# Protein changes in domestic pig lung after lipopolysaccharide-induced injury

Anaesthetised, ventilated Yorkshire pigs were given lipopolysaccharide, the endotoxin of Gram-negative bacterial walls, to model infection-related donor-lung injury. Lung biopsies were taken from the same animals before injury and at the experimental endpoint once injury was established. Lipopolysaccharide activates Toll-like receptor 4 on innate immune cells, triggering cytokine, chemokine and interferon-type responses.

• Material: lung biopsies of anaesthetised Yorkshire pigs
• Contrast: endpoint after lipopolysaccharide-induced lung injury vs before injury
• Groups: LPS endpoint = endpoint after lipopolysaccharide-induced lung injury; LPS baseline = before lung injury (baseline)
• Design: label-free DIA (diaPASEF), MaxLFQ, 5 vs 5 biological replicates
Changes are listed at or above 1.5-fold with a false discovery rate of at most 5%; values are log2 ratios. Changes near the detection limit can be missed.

Of 5893 proteins tested, 11 were higher and 2 lower in “LPS endpoint” than in “LPS baseline”.

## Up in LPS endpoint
• SERPINE1 (Plasminogen activator inhibitor 1)	+3.5, 3/3 agree, q=0.04
• TIMP1 (Metalloproteinase inhibitor 1)	+2.8, 5/5 agree, q=0.03
• ISG15 (ISG15 ubiquitin like modifier)	+1.2, 5/5 agree, q=0.04
• THBS1 (Thrombospondin 1)	+1.2, 5/5 agree, q=0.04
• IFIT2 (Interferon induced protein with tetratricopeptide repeats 2)	+0.9, 5/5 agree, q=0.04

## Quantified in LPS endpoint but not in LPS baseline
• CXCL10 (C-X-C motif chemokine)	5/5 replicates
• IL1B (Interleukin-1 beta)	5/5 replicates
• CXCL9 (C-X-C motif chemokine)	5/5 replicates
• RSAD2 (Inflammatory response protein 6)	4/5 replicates
• CXCL8 (Interleukin-8)	5/5 replicates
• TNFAIP6 (TNF alpha induced protein 6)	4/5 replicates

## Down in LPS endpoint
• LSM5 (U6 snRNA-associated Sm-like protein LSm5)	-3.6, 2/2 agree, q=0.04
• OLFML1 (Olfactomedin-like domain-containing protein)	-0.8, 5/5 agree, q=0.04

The increases are classic endotoxin-response proteins: the cytokines IL1B and CXCL8, the interferon-induced chemokines CXCL9 and CXCL10, and interferon-stimulated genes such as ISG15, IFIT2 and RSAD2. Among proteins measured both before and after injury, the strongest rises are in SERPINE1 (plasminogen activator inhibitor 1) and TIMP1, which regulate fibrinolysis and matrix metalloproteinase activity. Several proteins were detected only after injury.